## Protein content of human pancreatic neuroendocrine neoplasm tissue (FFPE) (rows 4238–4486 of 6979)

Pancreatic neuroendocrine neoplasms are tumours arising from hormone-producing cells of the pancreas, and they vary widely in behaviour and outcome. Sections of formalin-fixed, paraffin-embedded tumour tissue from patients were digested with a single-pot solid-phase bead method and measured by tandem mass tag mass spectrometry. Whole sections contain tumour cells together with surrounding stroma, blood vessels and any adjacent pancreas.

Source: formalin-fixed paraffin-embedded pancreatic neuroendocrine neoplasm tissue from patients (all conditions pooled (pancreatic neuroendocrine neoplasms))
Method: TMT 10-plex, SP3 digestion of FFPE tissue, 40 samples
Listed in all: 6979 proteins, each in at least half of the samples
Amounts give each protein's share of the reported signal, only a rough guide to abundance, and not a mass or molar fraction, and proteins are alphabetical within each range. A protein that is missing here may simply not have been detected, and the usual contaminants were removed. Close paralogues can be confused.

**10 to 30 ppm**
AAMP (Angio-associated migratory cell protein)
ADPGK (ADP-dependent glucokinase)
AMT (Aminomethyltransferase, mitochondrial)
ANKRD17 (Ankyrin repeat domain-containing protein 17)
ANKRD28 (Serine/threonine-protein phosphatase 6 regulatory ankyrin repeat subunit A)
APC (Adenomatous polyposis coli protein)
ARHGEF28 (Rho guanine nucleotide exchange factor 28)
ARHGEF5 (Rho guanine nucleotide exchange factor 5)
ARMC6 (Armadillo repeat-containing protein 6)
ARSB (Arylsulfatase B)
ATE1 (Arginyl-tRNA--protein transferase 1)
ATG2B (Autophagy-related protein 2 homolog B)
ATP2C1 (Calcium-transporting ATPase type 2C member 1)
ATPAF2 (ATP synthase mitochondrial F1 complex assembly factor 2)
ATXN7L3B (Ataxin-7-like protein 3B)
BBX (HMG box transcription factor BBX)
BCAS3 (BCAS3 microtubule associated cell migration factor)
BECN1 (Beclin-1)
BRCC3 (Lys-63-specific deubiquitinase BRCC36)
BST1 (ADP-ribosyl cyclase/cyclic ADP-ribose hydrolase 2)
BUD23 (18S rRNA (guanine-N(7))-methyltransferase)
C11orf54 (Ester hydrolase C11orf54)
C11orf68 (UPF0696 protein C11orf68)
C1D (Nuclear nucleic acid-binding protein C1D)
C2orf49 (Ashwin)
CASC3 (Protein CASC3)
CASP1 (Caspase-1)
CASR (Extracellular calcium-sensing receptor)
CBFB (Core-binding factor subunit beta)
CBR3 (Carbonyl reductase [NADPH] 3)
CCDC43 (Coiled-coil domain-containing protein 43)
CHST14 (Carbohydrate sulfotransferase 14)
CIB1 (Calcium and integrin-binding protein 1)
CLGN (Calmegin)
CMC4 (Cx9C motif-containing protein 4)
CNOT11 (CCR4-NOT transcription complex subunit 11)
CNRIP1 (CB1 cannabinoid receptor-interacting protein 1)
COL26A1 (Collagen alpha-1(XXVI) chain)
COQ8A (Atypical kinase COQ8A, mitochondrial)
CPLX1 (Complexin-1)
CSNK1D (Casein kinase I isoform delta)
CTSS (Cathepsin S)
CUTA (Protein CutA)
DCLK1 (Serine/threonine-protein kinase DCLK1)
DCP1B (mRNA-decapping enzyme 1B)
DDX28 (Probable ATP-dependent RNA helicase DDX28)
DDX47 (Probable ATP-dependent RNA helicase DDX47)
DNTTIP1 (Deoxynucleotidyltransferase terminal-interacting protein 1)
DPAGT1 (UDP-N-acetylglucosamine--dolichyl-phosphate N-acetylglucosaminephosphotransferase)
ECSIT (Evolutionarily conserved signaling intermediate in Toll pathway, mitochondrial)
EDIL3 (EGF-like repeat and discoidin I-like domain-containing protein 3)
EFNB1 (Ephrin-B1)
EIF2B3 (Translation initiation factor eIF2B subunit gamma)
ERCC3 (General transcription and DNA repair factor IIH helicase/translocase subunit XPB)
EXOC6 (Exocyst complex component 6)
FABP4 (Fatty acid-binding protein, adipocyte)
FAM162A (Protein FAM162A)
FBN2 (Fibrillin-2)
FGD4 (FYVE, RhoGEF and PH domain-containing protein 4)
FMNL3 (Formin-like protein 3)
FOXRED1 (FAD-dependent oxidoreductase domain-containing protein 1)
FSTL1 (Follistatin-related protein 1)
GABARAP (Gamma-aminobutyric acid receptor-associated protein)
GALNT7 (N-acetylgalactosaminyltransferase 7)
GAS2 (Growth arrest-specific protein 2)
GDPD1 (Lysophospholipase D GDPD1)
GEMIN4 (Gem-associated protein 4)
GGT1 (Glutathione hydrolase 1 proenzyme)
GLA (Alpha-galactosidase A)
GLIPR2 (Golgi-associated plant pathogenesis-related protein 1)
GNG4 (Guanine nucleotide-binding protein G(I)/G(S)/G(O) subunit gamma-4)
GPC6 (Glypican-6)
GSK3B (Glycogen synthase kinase-3 beta)
GTF3C3 (General transcription factor 3C polypeptide 3)
HACD3 (Very-long-chain (3R)-3-hydroxyacyl-CoA dehydratase 3)
HAPLN1 (Hyaluronan and proteoglycan link protein 1)
HINT3 (Adenosine 5'-monophosphoramidase HINT3)
HS1BP3 (HCLS1-binding protein 3)
HTRA1 (Serine protease HTRA1)
IDUA (Alpha-L-iduronidase)
IFI35 (Interferon-induced 35 kDa protein)
IFIT1 (Antiviral innate immune response effector IFIT1)
INTS12 (Integrator complex subunit 12)
INTS2 (Integrator complex subunit 2)
INTS6 (Integrator complex subunit 6)
IRS2 (Insulin receptor substrate 2)
KIAA1143 (Uncharacterized protein KIAA1143)
KRAS (GTPase KRas)
LACTB (Serine beta-lactamase-like protein LACTB, mitochondrial)
LIMD1 (LIM domain-containing protein 1)
LONP2 (Lon protease homolog 2, peroxisomal)
LPCAT3 (Lysophospholipid acyltransferase 5)
LRCH1 (Leucine-rich repeat and calponin homology domain-containing protein 1)
LRCH4 (Leucine-rich repeat and calponin homology domain-containing protein 4)
LRRC41 (Leucine-rich repeat-containing protein 41)
LSM12 (Protein LSM12)
LSM14B (Protein LSM14 homolog B)
MAD2L1 (Mitotic spindle assembly checkpoint protein MAD2A)
MAP2K5 (Dual specificity mitogen-activated protein kinase kinase 5)
MAST4 (Microtubule-associated serine/threonine-protein kinase 4)
MED16 (Mediator of RNA polymerase II transcription subunit 16)
METTL26 (Methyltransferase-like 26)
MGRN1 (E3 ubiquitin-protein ligase MGRN1)
MIER1 (Mesoderm induction early response protein 1)
MIF4GD (MIF4G domain-containing protein)
MORF4L1 (Mortality factor 4-like protein 1)
MPDZ (Multiple PDZ domain protein)
MRPL13 (Large ribosomal subunit protein uL13m)
MRPL48 (Large ribosomal subunit protein mL48)
MRPS10 (Small ribosomal subunit protein uS10m)
MSH3 (DNA mismatch repair protein Msh3)
MTARC1 (Mitochondrial amidoxime-reducing component 1)
MTMR12 (Myotubularin-related protein 12)
NAAA (N-acylethanolamine-hydrolyzing acid amidase)
NACAD (NAC-alpha domain-containing protein 1)
NDRG3 (Protein NDRG3)
NDUFAF4 (NADH dehydrogenase [ubiquinone] 1 alpha subcomplex assembly factor 4)
NEDD1 (Protein NEDD1)
NME7 (Nucleoside diphosphate kinase homolog 7)
NMNAT1 (Nicotinamide/nicotinic acid mononucleotide adenylyltransferase 1)
NMNAT3 (Nicotinamide/nicotinic acid mononucleotide adenylyltransferase 3)
NOB1 (RNA-binding protein NOB1)
NOC2L (Nucleolar complex protein 2 homolog)
NPC1 (NPC intracellular cholesterol transporter 1)
NSRP1 (Nuclear speckle splicing regulatory protein 1)
NUDT15 (Nucleotide triphosphate diphosphatase NUDT15)
NUP188 (Nucleoporin NUP188)
NXN (Nucleoredoxin)
OCC1 (Overexpressed in colon carcinoma 1 protein)
ORM2 (Alpha-1-acid glycoprotein 2)
OTUD6B (Deubiquitinase OTUD6B)
OXR1 (Oxidation resistance protein 1)
P3H4 (Endoplasmic reticulum protein SC65)
PAIP2 (Polyadenylate-binding protein-interacting protein 2)
PDE2A (cGMP-dependent 3',5'-cyclic phosphodiesterase)
PDE3A (cGMP-inhibited 3',5'-cyclic phosphodiesterase 3A)
PDP1 ([Pyruvate dehydrogenase [acetyl-transferring]]-phosphatase 1, mitochondrial)
PDPK1 (3-phosphoinositide-dependent protein kinase 1)
PEX3 (Peroxisomal biogenesis factor 3)
PHF8 (Histone lysine demethylase PHF8)
PHKG2 (Phosphorylase b kinase gamma catalytic chain, liver/testis isoform)
PIGK (GPI-anchor transamidase)
PIP4K2B (Phosphatidylinositol 5-phosphate 4-kinase type-2 beta)
PITPNC1 (Cytoplasmic phosphatidylinositol transfer protein 1)
PLCD1 (1-phosphatidylinositol 4,5-bisphosphate phosphodiesterase delta-1)
PLEKHM2 (Pleckstrin homology domain-containing family M member 2)
PLXDC2 (Plexin domain-containing protein 2)
PNO1 (RNA-binding protein PNO1)
POGLUT2 (Protein O-glucosyltransferase 2)
POLR1B (DNA-directed RNA polymerase I subunit RPA2)
POLR2D (DNA-directed RNA polymerase II subunit RPB4)
PON2 (Serum paraoxonase/arylesterase 2)
POTEKP (Putative beta-actin-like protein 3)
PPP1R14A (Protein phosphatase 1 regulatory subunit 14A)
PPP2R1B (Serine/threonine-protein phosphatase 2A 65 kDa regulatory subunit A beta isoform)
PPP2R5E (Serine/threonine-protein phosphatase 2A 56 kDa regulatory subunit epsilon isoform)
PRR12 (Proline-rich protein 12)
PRSS1 (Serine protease 1)
PRUNE2 (Protein prune homolog 2)
PSEN1 (Presenilin-1)
PSMG1 (Proteasome assembly chaperone 1)
PTGR3 (Prostaglandin reductase 3)
PTGS1 (Prostaglandin G/H synthase 1)
PTK2B (Protein-tyrosine kinase 2-beta)
PTPRA (Receptor-type tyrosine-protein phosphatase alpha)
PTTG1IP (Pituitary tumor-transforming gene 1 protein-interacting protein)
PWP1 (Periodic tryptophan protein 1 homolog)
PYCARD (Apoptosis-associated speck-like protein containing a CARD)
PYCR3 (Pyrroline-5-carboxylate reductase 3)
QKI (KH domain-containing RNA-binding protein QKI)
RAB17 (Ras-related protein Rab-17)
RAB32 (Ras-related protein Rab-32)
RAB9A (Ras-related protein Rab-9A)
RARS2 (Probable arginine--tRNA ligase, mitochondrial)
RB1 (Retinoblastoma-associated protein)
RBM33 (RNA-binding protein 33)
RBM47 (RNA-binding protein 47)
RBM5 (RNA-binding protein 5)
RBPMS (RNA-binding protein with multiple splicing)
RELL1 (RELT-like protein 1)
RGL2 (Ral guanine nucleotide dissociation stimulator-like 2)
RNF123 (E3 ubiquitin-protein ligase RNF123)
RPE (Ribulose-phosphate 3-epimerase)
S100A8 (Protein S100-A8)
SAP30BP (SAP30-binding protein)
SASH1 (SAM and SH3 domain-containing protein 1)
SDF2L1 (Stromal cell-derived factor 2-like protein 1)
SERF2 (Small EDRK-rich factor 2)
SLC1A5 (Neutral amino acid transporter B(0))
SLC27A3 (Long-chain fatty acid transport protein 3)
SLC4A1AP (Kanadaptin)
SLCO2A1 (Solute carrier organic anion transporter family member 2A1)
SLFN5 (Schlafen family member 5)
SMAD5 (Mothers against decapentaplegic homolog 5)
SMPD3 (Sphingomyelin phosphodiesterase 3)
SNRNP27 (U4/U6.U5 small nuclear ribonucleoprotein 27 kDa protein)
SPARC (SPARC)
SPINT2 (Kunitz-type protease inhibitor 2)
SPON1 (Spondin-1)
SPRYD7 (SPRY domain-containing protein 7)
SRFBP1 (Serum response factor-binding protein 1)
SRGAP2 (SLIT-ROBO Rho GTPase-activating protein 2)
SSBP4 (Single-stranded DNA-binding protein 4)
SSH3 (Protein phosphatase Slingshot homolog 3)
STING1 (Stimulator of interferon genes protein)
STK4 (Serine/threonine-protein kinase 4)
STRN (Striatin)
SVIP (Small VCP/p97-interacting protein)
SYNJ2 (Synaptojanin-2)
SYT7 (Synaptotagmin-7)
TATDN1 (Deoxyribonuclease TATDN1)
TBC1D8B (TBC1 domain family member 8B)
TBCE (Tubulin-specific chaperone E)
TBCEL (Tubulin-specific chaperone cofactor E-like protein)
TFIP11 (Tuftelin-interacting protein 11)
THG1L (Probable tRNA(His) guanylyltransferase)
THUMPD3 (tRNA (guanine(6)-N(2))-methyltransferase THUMP3)
TLE3 (Transducin-like enhancer protein 3)
TLK2 (Serine/threonine-protein kinase tousled-like 2)
TMEM230 (Transmembrane protein 230)
TMEM51 (Transmembrane protein 51)
TMEM65 (Transmembrane protein 65)
TMEM87A (Transmembrane protein 87A)
TMLHE (Trimethyllysine dioxygenase, mitochondrial)
TMUB1 (Transmembrane and ubiquitin-like domain-containing protein 1)
TRAPPC12 (Trafficking protein particle complex subunit 12)
TRAPPC4 (Trafficking protein particle complex subunit 4)
TRIM3 (Tripartite motif-containing protein 3)
TRPT1 (tRNA 2'-phosphotransferase 1)
TSR1 (Pre-rRNA-processing protein TSR1 homolog)
TSR2 (Pre-rRNA-processing protein TSR2 homolog)
TTC39A (Tetratricopeptide repeat protein 39A)
TTC5 (Tetratricopeptide repeat protein 5)
TUBA8 (Tubulin alpha-8 chain)
TUBGCP2 (Gamma-tubulin complex component 2)
TXNL4A (Thioredoxin-like protein 4A)
UBAC2 (Ubiquitin-associated domain-containing protein 2)
UBE2H (Ubiquitin-conjugating enzyme E2 H)
UNC119 (Protein unc-119 homolog A)
USH1C (Harmonin)
VWA7 (von Willebrand factor A domain-containing protein 7)
WDR13 (WD repeat-containing protein 13)
XRCC4 (DNA repair protein XRCC4)
YME1L1 (ATP-dependent zinc metalloprotease YME1L1)
YTHDF1 (YTH domain-containing family protein 1)
ZC3H7B (Zinc finger CCCH domain-containing protein 7B)
ZCCHC3 (Zinc finger CCHC domain-containing protein 3)
ZMYND11 (Zinc finger MYND domain-containing protein 11)
ZNF618 (Zinc finger protein 618)